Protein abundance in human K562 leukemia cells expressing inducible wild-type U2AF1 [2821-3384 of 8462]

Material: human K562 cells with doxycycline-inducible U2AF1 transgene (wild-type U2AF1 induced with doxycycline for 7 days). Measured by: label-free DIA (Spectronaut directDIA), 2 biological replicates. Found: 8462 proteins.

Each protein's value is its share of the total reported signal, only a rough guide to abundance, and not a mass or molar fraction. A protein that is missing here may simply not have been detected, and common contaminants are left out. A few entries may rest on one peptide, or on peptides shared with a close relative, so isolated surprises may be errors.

ACO1 [P21399]: 58 ppm; CD59 [P13987]: 58 ppm; TRAF2 [Q12933]: 58 ppm; MKRN2 [Q9H000]: 58 ppm; M6PR [P20645]: 58 ppm; RFT1 [Q96AA3]: 58 ppm; PRKD2 [Q9BZL6]: 58 ppm; NOL6 [Q9H6R4]: 58 ppm; ARMC8 [Q8IUR7]: 58 ppm; THG1L [Q9NWX6]: 58 ppm; RAPGEF6 [Q8TEU7]: 58 ppm; DAXX [Q9UER7]: 58 ppm; NOP16 [Q9Y3C1]: 58 ppm.
MTIF2 [P46199]: 58 ppm; IRGQ [Q8WZA9]: 58 ppm; ADI1 [Q9BV57]: 58 ppm; TJP1 [Q07157]: 58 ppm; CMTR1 [Q8N1G2]: 58 ppm; KIN [O60870]: 58 ppm; PCBD1 [P61457]: 58 ppm; OGFR [Q9NZT2]: 58 ppm; PSMG3 [Q9BT73]: 57 ppm; BAX [Q07812]: 57 ppm; RAB3IL1 [Q8TBN0]: 57 ppm; CD46 [P15529]: 57 ppm; TMEM209 [Q96SK2]: 57 ppm.
STRN [O43815]: 57 ppm; GTF3C1 [Q12789]: 57 ppm; TAF15 [Q92804]: 57 ppm; GLYR1 [Q49A26]: 57 ppm; ARID4B [Q4LE39]: 57 ppm; GINS3 [Q9BRX5]: 57 ppm; BTK [Q06187]: 57 ppm; FCF1 [Q9Y324]: 57 ppm; DOHH [Q9BU89]: 57 ppm; MEMO1 [Q9Y316]: 57 ppm; IDH3B [O43837]: 57 ppm; MKLN1 [Q9UL63]: 57 ppm; CYP51A1 [Q16850]: 57 ppm.
SEC16A [O15027]: 57 ppm; EIF4G3 [O43432]: 57 ppm; WASH3P/WASH2P [C4AMC7]: 57 ppm; CHMP7 [Q8WUX9]: 57 ppm; LAMP1 [P11279]: 57 ppm; SSBP3 [Q9BWW4]: 57 ppm; PRKCI [P41743]: 57 ppm; MON2 [Q7Z3U7]: 57 ppm; PYM1 [Q9BRP8]: 57 ppm; CWC27 [Q6UX04]: 57 ppm; NOP14 [P78316]: 57 ppm; GNA13 [Q14344]: 57 ppm; MASTL [Q96GX5]: 56 ppm.
MINDY3 [Q9H8M7]: 56 ppm; TERF2IP [Q9NYB0]: 56 ppm; PCID2 [Q5JVF3]: 56 ppm; TRIM4 [Q9C037]: 56 ppm; PDCD2 [Q16342]: 56 ppm; CPSF4 [O95639]: 56 ppm; CMPK2 [Q5EBM0]: 56 ppm; SORT1 [Q99523]: 56 ppm; TRAPPC4 [Q9Y296]: 56 ppm; DCAF1 [Q9Y4B6]: 56 ppm; SRP19 [P09132]: 56 ppm; LARP7 [Q4G0J3]: 56 ppm; AVL9 [Q8NBF6]: 56 ppm.
POLB [P06746]: 56 ppm; RNF2 [Q99496]: 56 ppm; UPF3B [Q9BZI7]: 56 ppm; GCLC [P48506]: 56 ppm; VAMP7 [P51809]: 56 ppm; SEPTIN6 [Q14141]: 56 ppm; WBP4 [O75554]: 56 ppm; NIPBL [Q6KC79]: 56 ppm; NACC1 [Q96RE7]: 56 ppm; C3 [P01024]: 56 ppm; VAPB [O95292]: 56 ppm; NDUFA8 [P51970]: 56 ppm; ASF1A [Q9Y294]: 56 ppm.
NT5C3A [Q9H0P0]: 56 ppm; GNS [P15586]: 56 ppm; FAM117A [Q9C073]: 56 ppm; CCDC12 [Q8WUD4]: 56 ppm; FOXK2 [Q01167]: 56 ppm; E2F8 [A0AVK6]: 56 ppm; POLE3 [Q9NRF9]: 56 ppm; NIBAN2 [Q96TA1]: 56 ppm; DDX49 [Q9Y6V7]: 56 ppm; GK [P32189]: 56 ppm; TMEM41A [Q96HV5]: 56 ppm; CUL4A [Q13619]: 56 ppm; ABRAXAS2 [Q15018]: 55 ppm.
PURA [Q00577]: 55 ppm; KRI1 [Q8N9T8]: 55 ppm; DHCR24 [Q15392]: 55 ppm; TCF20 [Q9UGU0]: 55 ppm; HDHD3 [Q9BSH5]: 55 ppm; SLC27A4 [Q6P1M0]: 55 ppm; USP24 [Q9UPU5]: 55 ppm; BMP2K [Q9NSY1]: 55 ppm; PRKAR2B [P31323]: 55 ppm; TFIP11 [Q9UBB9]: 55 ppm; TGFBRAP1 [Q8WUH2]: 55 ppm; METTL2B [Q6P1Q9]: 55 ppm; POLD2 [P49005]: 55 ppm.
UBE2S [Q16763]: 55 ppm; STIM1 [Q13586]: 55 ppm; ERCC6L [Q2NKX8]: 55 ppm; NOC3L [Q8WTT2]: 55 ppm; SF3B5 [Q9BWJ5]: 55 ppm; TXLNA [P40222]: 55 ppm; HMMR [O75330]: 55 ppm; TST [Q16762]: 55 ppm; TIMM23 [O14925]: 55 ppm; ABL1 [P00519]: 55 ppm; ACACB [O00763]: 55 ppm; ATOX1 [O00244]: 55 ppm; PEF1 [Q9UBV8]: 55 ppm.
ARL6IP4 [Q66PJ3]: 55 ppm; RBBP6 [Q7Z6E9]: 55 ppm; STX12 [Q86Y82]: 55 ppm; FUNDC2 [Q9BWH2]: 55 ppm; PI4KA [P42356]: 55 ppm; ATP2B4 [P23634]: 55 ppm; NECAP2 [Q9NVZ3]: 55 ppm; GMNN [O75496]: 55 ppm; ACAP2 [Q15057]: 54 ppm; EIF2B2 [P49770]: 54 ppm; SPG21 [Q9NZD8]: 54 ppm; TELO2 [Q9Y4R8]: 54 ppm; NDUFS4 [O43181]: 54 ppm.
MRPL3 [P09001]: 54 ppm; ABCB8 [Q9NUT2]: 54 ppm; UBE2L6 [O14933]: 54 ppm; DNAJC19 [Q96DA6]: 54 ppm; FBXL18 [Q96ME1]: 54 ppm; RPAP1 [Q9BWH6]: 54 ppm; CCDC59 [Q9P031]: 54 ppm; STAT5B [P51692]: 54 ppm; CHMP6 [Q96FZ7]: 54 ppm; POLR3F [Q9H1D9]: 54 ppm; FAM136A [Q96C01]: 54 ppm; PPFIA3 [O75145]: 54 ppm; NDUFB3 [O43676]: 54 ppm.
UBE2O [Q9C0C9]: 54 ppm; POLR1F [Q3B726]: 54 ppm; SEMA4B [Q9NPR2]: 54 ppm; SDCBP [O00560]: 54 ppm; NME3 [Q13232]: 54 ppm; XPNPEP1 [Q9NQW7]: 53 ppm; TWF2 [Q6IBS0]: 53 ppm; SPAG5 [Q96R06]: 53 ppm; SPTA1 [P02549]: 53 ppm; CNOT9 [Q92600]: 53 ppm; FAM120A [Q9NZB2]: 53 ppm; WDR46 [O15213]: 53 ppm; ABHD11 [Q8NFV4]: 53 ppm.
HINT2 [Q9BX68]: 53 ppm; PREPL [Q4J6C6]: 53 ppm; CLIP1 [P30622]: 53 ppm; CDCA5 [Q96FF9]: 53 ppm; RPS6KB1 [P23443]: 53 ppm; WASHC2A [Q641Q2]: 53 ppm; PLSCR1 [O15162]: 53 ppm; SMAD1 [Q15797]: 53 ppm; RAP1GDS1 [P52306]: 53 ppm; KRAS [P01116]: 53 ppm; SLAIN2 [Q9P270]: 53 ppm; ZC3H4 [Q9UPT8]: 53 ppm; HMGCS1 [Q01581]: 53 ppm.
SHC1 [P29353]: 53 ppm; IFT25 [Q9Y547]: 53 ppm; PRUNE1 [Q86TP1]: 53 ppm; MRPS35 [P82673]: 53 ppm; RINL [Q6ZS11]: 53 ppm; NKRF [O15226]: 53 ppm; DNAJC10 [Q8IXB1]: 53 ppm; RBM5 [P52756]: 53 ppm; TRAPPC5 [Q8IUR0]: 53 ppm; METTL16 [Q86W50]: 53 ppm; EDC3 [Q96F86]: 53 ppm; KIFBP [Q96EK5]: 53 ppm; ISY1 [Q9ULR0]: 53 ppm.
ARHGEF6 [Q15052]: 52 ppm; HS1BP3 [Q53T59]: 52 ppm; ETHE1 [O95571]: 52 ppm; CCNA2 [P20248]: 52 ppm; ISOC2 [Q96AB3]: 52 ppm; PEX16 [Q9Y5Y5]: 52 ppm; ATXN7L3B [Q96GX2]: 52 ppm; PINX1 [Q96BK5]: 52 ppm; GPATCH11 [Q8N954]: 52 ppm; SLC16A1 [P53985]: 52 ppm; METTL3 [Q86U44]: 52 ppm; MRPL11 [Q9Y3B7]: 52 ppm; CCNK [O75909]: 52 ppm.
NAA20 [P61599]: 52 ppm; RAB2B [Q8WUD1]: 52 ppm; SFT2D2 [O95562]: 52 ppm; DCPS [Q96C86]: 52 ppm; ISCU [Q9H1K1]: 52 ppm; TSPO [P30536]: 52 ppm; TIMMDC1 [Q9NPL8]: 52 ppm; RAB8A [P61006]: 52 ppm; PTGES2 [Q9H7Z7]: 52 ppm; MFAP1 [P55081]: 52 ppm; RIPK1 [Q13546]: 52 ppm; ZNF595 [Q8IYB9]: 52 ppm; CZIB [Q9NWV4]: 52 ppm.
RBBP7 [Q16576]: 52 ppm; RBMXL1 [Q96E39]: 52 ppm; MBD3 [O95983]: 52 ppm; TIMP1 [P01033]: 52 ppm; ZC3H14 [Q6PJT7]: 52 ppm; NARF [Q9UHQ1]: 52 ppm; NSMCE3 [Q96MG7]: 52 ppm; SRPK2 [P78362]: 52 ppm; WDR70 [Q9NW82]: 52 ppm; PPM1A [P35813]: 52 ppm; EIF4E2 [O60573]: 52 ppm; KNSTRN [Q9Y448]: 52 ppm; FYTTD1 [Q96QD9]: 52 ppm.
UBE2G1 [P62253]: 52 ppm; HIRIP3 [Q9BW71]: 52 ppm; CLCN7 [P51798]: 52 ppm; RNF214 [Q8ND24]: 52 ppm; HSF1 [Q00613]: 52 ppm; FMNL1 [O95466]: 51 ppm; ATP13A1 [Q9HD20]: 51 ppm; TIMM8B [Q9Y5J9]: 51 ppm; ALG3 [Q92685]: 51 ppm; SCML2 [Q9UQR0]: 51 ppm; CDKN2AIP [Q9NXV6]: 51 ppm; TRIP6 [Q15654]: 51 ppm; OGA [O60502]: 51 ppm.
AURKB [Q96GD4]: 51 ppm; CDK13 [Q14004]: 51 ppm; DNASE2 [O00115]: 51 ppm; MINPP1 [Q9UNW1]: 51 ppm; UHRF1 [Q96T88]: 51 ppm; CIP2A [Q8TCG1]: 51 ppm; CDC40 [O60508]: 51 ppm; DHODH [Q02127]: 51 ppm; RDH11 [Q8TC12]: 51 ppm; COQ9 [O75208]: 51 ppm; PLXNA1 [Q9UIW2]: 51 ppm; LRPAP1 [P30533]: 51 ppm; GMPPB [Q9Y5P6]: 51 ppm.
STAMBP [O95630]: 51 ppm; PDIA5 [Q14554]: 51 ppm; CRYZL1 [O95825]: 51 ppm; CLPTM1 [O96005]: 51 ppm; USP16 [Q9Y5T5]: 51 ppm; ZNF280B [Q86YH2]: 51 ppm; DMAP1 [Q9NPF5]: 51 ppm; TNIK [Q9UKE5]: 51 ppm; MST1R [Q04912]: 51 ppm; SPATS2 [Q86XZ4]: 51 ppm; PPP4C [P60510]: 51 ppm; TP53I3 [Q53FA7]: 51 ppm; LAMTOR4 [Q0VGL1]: 51 ppm.
BAIAP2 [Q9UQB8]: 51 ppm; CERT1 [Q9Y5P4]: 51 ppm; GLMN [Q92990]: 51 ppm; AFG2B [Q9BVQ7]: 51 ppm; ADD3 [Q9UEY8]: 51 ppm; RANBP9 [Q96S59]: 50 ppm; SYVN1 [Q86TM6]: 50 ppm; MAD1L1 [Q9Y6D9]: 50 ppm; RPF1 [Q9H9Y2]: 50 ppm; CBX8 [Q9HC52]: 50 ppm; MCU [Q8NE86]: 50 ppm; NCBP3 [Q53F19]: 50 ppm; COPRS [Q9NQ92]: 50 ppm.
UBQLN2 [Q9UHD9]: 50 ppm; ALKBH4 [Q9NXW9]: 50 ppm; TMED8 [Q6PL24]: 50 ppm; SNF8 [Q96H20]: 50 ppm; NT5DC1 [Q5TFE4]: 50 ppm; PEA15 [Q15121]: 50 ppm; AIDA [Q96BJ3]: 50 ppm; ZYG11B [Q9C0D3]: 50 ppm; ZNF598 [Q86UK7]: 50 ppm; LAMTOR2 [Q9Y2Q5]: 50 ppm; PPP1R12A [O14974]: 50 ppm; TSR2 [Q969E8]: 50 ppm; HMGCL [P35914]: 50 ppm.
AKAP8 [O43823]: 50 ppm; NGDN [Q8NEJ9]: 50 ppm; NUP42 [O15504]: 50 ppm; STX4 [Q12846]: 50 ppm; CBLL1 [Q75N03]: 50 ppm; RAB4B [P61018]: 50 ppm; PLA2G4A [P47712]: 50 ppm; HBQ1 [P09105]: 50 ppm; CENPH [Q9H3R5]: 50 ppm; PEX19 [P40855]: 50 ppm; SFSWAP [Q12872]: 50 ppm; SPRYD4 [Q8WW59]: 50 ppm; RPAP3 [Q9H6T3]: 50 ppm.
PNPO [Q9NVS9]: 50 ppm; MTOR [P42345]: 49 ppm; NDUFA12 [Q9UI09]: 49 ppm; LZTFL1 [Q9NQ48]: 49 ppm; CPT2 [P23786]: 49 ppm; TMEM97 [Q5BJF2]: 49 ppm; MAP7D1 [Q3KQU3]: 49 ppm; UBA5 [Q9GZZ9]: 49 ppm; MTFR2 [Q6P444]: 49 ppm; EEF1DP3 [Q658K8]: 49 ppm; ARMC1 [Q9NVT9]: 49 ppm; SNX17 [Q15036]: 49 ppm; AURKAIP1 [Q9NWT8]: 49 ppm.
LPCAT2 [Q7L5N7]: 49 ppm; AAGAB [Q6PD74]: 49 ppm; URB2 [Q14146]: 49 ppm; GID8 [Q9NWU2]: 49 ppm; MT2A [P02795]: 49 ppm; DECR2 [Q9NUI1]: 49 ppm; UBA3 [Q8TBC4]: 49 ppm; UNC119B [A6NIH7]: 49 ppm; TTC21B [Q7Z4L5]: 49 ppm; ILK [Q13418]: 49 ppm; JUND [P17535]: 49 ppm; OBSL1 [O75147]: 49 ppm; CAPN7 [Q9Y6W3]: 49 ppm.
DIDO1 [Q9BTC0]: 49 ppm; VPS51 [Q9UID3]: 49 ppm; NCAPG2 [Q86XI2]: 49 ppm; EMC7 [Q9NPA0]: 49 ppm; PUDP [Q08623]: 49 ppm; MRPL30 [Q8TCC3]: 49 ppm; OSBPL9 [Q96SU4]: 49 ppm; EXOC1 [Q9NV70]: 49 ppm; SOD2 [P04179]: 49 ppm; RABL3 [Q5HYI8]: 49 ppm; EFL1 [Q7Z2Z2]: 49 ppm; MRPL37 [Q9BZE1]: 49 ppm; LZIC [Q8WZA0]: 49 ppm.
EXOC5 [O00471]: 49 ppm; VPS36 [Q86VN1]: 49 ppm; EML3 [Q32P44]: 49 ppm; SLC25A25 [Q6KCM7]: 49 ppm; HCFC2 [Q9Y5Z7]: 48 ppm; C2orf49 [Q9BVC5]: 48 ppm; NEK9 [Q8TD19]: 48 ppm; ELF1 [P32519]: 48 ppm; POLG2 [Q9UHN1]: 48 ppm; HSDL1 [Q3SXM5]: 48 ppm; RPS6KB2 [Q9UBS0]: 48 ppm; RDH10 [Q8IZV5]: 48 ppm; PRKCB [P05771]: 48 ppm.
RNF20 [Q5VTR2]: 48 ppm; TBC1D13 [Q9NVG8]: 48 ppm; ARFGAP1 [Q8N6T3]: 48 ppm; TDP2 [O95551]: 48 ppm; CDC23 [Q9UJX2]: 48 ppm; PIK3R1 [P27986]: 48 ppm; C1orf122 [Q6ZSJ8]: 48 ppm; GLE1 [Q53GS7]: 48 ppm; HDAC7 [Q8WUI4]: 48 ppm; TAGLN3 [Q9UI15]: 48 ppm; BLM [P54132]: 48 ppm; BUB1B [O60566]: 48 ppm; HAUS4 [Q9H6D7]: 48 ppm.
NFYC [Q13952]: 48 ppm; RAB22A [Q9UL26]: 48 ppm; CD47 [Q08722]: 48 ppm; NECTIN2 [Q92692]: 48 ppm; NPC2 [P61916]: 48 ppm; ALDH1A1 [P00352]: 48 ppm; ZWINT [O95229]: 48 ppm; NIF3L1 [Q9GZT8]: 47 ppm; CDAN1 [Q8IWY9]: 47 ppm; SCYL2 [Q6P3W7]: 47 ppm; TMEM106B [Q9NUM4]: 47 ppm; NLRP2 [Q9NX02]: 47 ppm; ACSF3 [Q4G176]: 47 ppm.
CENPC [Q03188]: 47 ppm; ETFDH [Q16134]: 47 ppm; IBA57 [Q5T440]: 47 ppm; VPS33B [Q9H267]: 47 ppm; RING1 [Q06587]: 47 ppm; MYO6 [Q9UM54]: 47 ppm; ABCD3 [P28288]: 47 ppm; AKT1S1 [Q96B36]: 47 ppm; CHD1L [Q86WJ1]: 47 ppm; ZEB2 [O60315]: 47 ppm; CD151 [P48509]: 47 ppm; STK39 [Q9UEW8]: 47 ppm; ESS2 [Q96DF8]: 47 ppm.
ORMDL1 [Q9P0S3]: 47 ppm; RBM33 [Q96EV2]: 47 ppm; USP48 [Q86UV5]: 47 ppm; C17orf75 [Q9HAS0]: 47 ppm; UBR2 [Q8IWV8]: 47 ppm; AIFM2 [Q9BRQ8]: 47 ppm; SUGP1 [Q8IWZ8]: 47 ppm; IGBP1 [P78318]: 47 ppm; TRIM11 [Q96F44]: 47 ppm; BPNT2 [Q9NX62]: 47 ppm; METTL13 [Q8N6R0]: 47 ppm; AKAP1 [Q92667]: 47 ppm; DHRS11 [Q6UWP2]: 47 ppm.
MED1 [Q15648]: 47 ppm; DBI [P07108]: 47 ppm; MRPS14 [O60783]: 47 ppm; AP1S1 [P61966]: 47 ppm; SLC5A6 [Q9Y289]: 47 ppm; SCAF1 [Q9H7N4]: 47 ppm; PTDSS1 [P48651]: 47 ppm; ANKZF1 [Q9H8Y5]: 47 ppm; SCO1 [O75880]: 47 ppm; MPG [P29372]: 47 ppm; ARAP1 [Q96P48]: 47 ppm; LAMTOR5 [O43504]: 47 ppm; FMNL2 [Q96PY5]: 47 ppm.
PANX1 [Q96RD7]: 46 ppm; CMTM3 [Q96MX0]: 46 ppm; CTSL [P07711]: 46 ppm; XRCC4 [Q13426]: 46 ppm; NELFE [P18615]: 46 ppm; RCC1L [Q96I51]: 46 ppm; USP36 [Q9P275]: 46 ppm; TAF1 [P21675]: 46 ppm; ARHGEF7 [Q14155]: 46 ppm; WDR76 [Q9H967]: 46 ppm; MFN2 [O95140]: 46 ppm; BCL7C [Q8WUZ0]: 46 ppm; STK4 [Q13043]: 46 ppm.
DPCD [Q9BVM2]: 46 ppm; DHRS4 [Q9BTZ2]: 46 ppm; PPP3CC [P48454]: 46 ppm; FXYD5 [Q96DB9]: 46 ppm; PSMD10 [O75832]: 46 ppm; GGA3 [Q9NZ52]: 46 ppm; TIMM29 [Q9BSF4]: 46 ppm; BPTF [Q12830]: 46 ppm; RUNX1 [Q01196]: 46 ppm; GAMT [Q14353]: 46 ppm; OXNAD1 [Q96HP4]: 46 ppm; COG6 [Q9Y2V7]: 46 ppm; BSDC1 [Q9NW68]: 46 ppm.
COG4 [Q9H9E3]: 46 ppm; TEX10 [Q9NXF1]: 46 ppm; GEMIN2 [O14893]: 46 ppm; OTULIN [Q96BN8]: 46 ppm; MRPL4 [Q9BYD3]: 46 ppm; TAF7 [Q15545]: 46 ppm; REXO4 [Q9GZR2]: 46 ppm; GOLPH3L [Q9H4A5]: 46 ppm; ATP6V1D [Q9Y5K8]: 46 ppm; STXBP5 [Q5T5C0]: 46 ppm; TPD52L1 [Q16890]: 46 ppm; MRPL53 [Q96EL3]: 46 ppm; SMIM7 [Q9BQ49]: 46 ppm.
MAN2B1 [O00754]: 46 ppm; HDAC6 [Q9UBN7]: 46 ppm; FNBP4 [Q8N3X1]: 45 ppm; TOP1MT [Q969P6]: 45 ppm; POGZ [Q7Z3K3]: 45 ppm; SCFD2 [Q8WU76]: 45 ppm; KLHL11 [Q9NVR0]: 45 ppm; WIZ [O95785]: 45 ppm; UGDH [O60701]: 45 ppm; MRPS33 [Q9Y291]: 45 ppm; NCBP2AS2 [Q69YL0]: 45 ppm; TAOK3 [Q9H2K8]: 45 ppm; RBM6 [P78332]: 45 ppm.
TCAF1 [Q9Y4C2]: 45 ppm; POLRMT [O00411]: 45 ppm; CDIPT [O14735]: 45 ppm; PRIM2 [P49643]: 45 ppm; TJP2 [Q9UDY2]: 45 ppm; MPI [P34949]: 45 ppm; SCAF8 [Q9UPN6]: 45 ppm; PHPT1 [Q9NRX4]: 45 ppm; XYLB [O75191]: 45 ppm; HSP90AA4P [Q58FG1]: 45 ppm; EEF1A2 [Q05639]: 45 ppm; XPO4 [Q9C0E2]: 45 ppm; TUT1 [Q9H6E5]: 45 ppm.
SMARCA2 [P51531]: 45 ppm; GPAA1 [O43292]: 45 ppm; VPS18 [Q9P253]: 45 ppm; CHTF18 [Q8WVB6]: 45 ppm; SBNO1 [A3KN83]: 45 ppm; GNL2 [Q13823]: 45 ppm; CREB1 [P16220]: 45 ppm; MRPS18A [Q9NVS2]: 45 ppm; RREB1 [Q92766]: 45 ppm; MRPL39 [Q9NYK5]: 45 ppm; QTRT2 [Q9H974]: 45 ppm; DHX29 [Q7Z478]: 45 ppm; STRIP1 [Q5VSL9]: 45 ppm.
MRPL16 [Q9NX20]: 44 ppm; LRCH4 [O75427]: 44 ppm; DCTN5 [Q9BTE1]: 44 ppm; FASTKD2 [Q9NYY8]: 44 ppm; ESF1 [Q9H501]: 44 ppm; NRF1 [Q16656]: 44 ppm; MEPCE [Q7L2J0]: 44 ppm; GLUL [P15104]: 44 ppm; COPS7A [Q9UBW8]: 44 ppm; DPH1 [Q9BZG8]: 44 ppm; CTNNA1 [P35221]: 44 ppm; GRN [P28799]: 44 ppm; CDC27 [P30260]: 44 ppm.
ARL6IP6 [Q8N6S5]: 44 ppm; SLC25A17 [O43808]: 44 ppm; EIF1AD [Q8N9N8]: 44 ppm; NEK7 [Q8TDX7]: 44 ppm; TACO1 [Q9BSH4]: 44 ppm; SH3GLB2 [Q9NR46]: 44 ppm; GATD1 [Q8NB37]: 44 ppm; RACGAP1 [Q9H0H5]: 44 ppm; ZC3H13 [Q5T200]: 44 ppm; RPP38 [P78345]: 44 ppm; ASCC3 [Q8N3C0]: 44 ppm; DCP2 [Q8IU60]: 44 ppm; FXN [Q16595]: 44 ppm.
C12orf57 [Q99622]: 44 ppm; KIF4A [O95239]: 44 ppm; ARMC6 [Q6NXE6]: 44 ppm; BLOC1S5 [Q8TDH9]: 44 ppm; MGME1 [Q9BQP7]: 44 ppm; UBE4B [O95155]: 44 ppm; PPHLN1 [Q8NEY8]: 44 ppm; POM121C [A8CG34]: 44 ppm; MED23 [Q9ULK4]: 44 ppm; PODN [Q7Z5L7]: 44 ppm; TENM1 [Q9UKZ4]: 44 ppm; UBE2G2 [P60604]: 44 ppm; HPF1 [Q9NWY4]: 44 ppm.
KLHDC4 [Q8TBB5]: 44 ppm; COG8 [Q96MW5]: 44 ppm; MACROH2A2 [Q9P0M6]: 44 ppm; ASCC2 [Q9H1I8]: 44 ppm; ACYP1 [P07311]: 44 ppm; MRM3 [Q9HC36]: 44 ppm; DBT [P11182]: 44 ppm; UBAP2 [Q5T6F2]: 44 ppm; FAM114A2 [Q9NRY5]: 44 ppm; YY1 [P25490]: 44 ppm; CCZ1B/CCZ1 [P86790]: 44 ppm; SPAG7 [O75391]: 44 ppm; GIGYF2 [Q6Y7W6]: 44 ppm.
CTSH [P09668]: 43 ppm; ATAD2 [Q6PL18]: 43 ppm; PHF20L1 [A8MW92]: 43 ppm; CPNE2 [Q96FN4]: 43 ppm; EMC4 [Q5J8M3]: 43 ppm; NT5DC2 [Q9H857]: 43 ppm; MYO18A [Q92614]: 43 ppm; CHD7 [Q9P2D1]: 43 ppm; CHCHD1 [Q96BP2]: 43 ppm; SCRN3 [Q0VDG4]: 43 ppm; KGD4 [P82909]: 43 ppm; ABCB6 [Q9NP58]: 43 ppm; STX3 [Q13277]: 43 ppm.
ZNF609 [O15014]: 43 ppm; NUDT16L1 [Q9BRJ7]: 43 ppm; PITRM1 [Q5JRX3]: 43 ppm; CUL9 [Q8IWT3]: 43 ppm; RBMX2 [Q9Y388]: 43 ppm.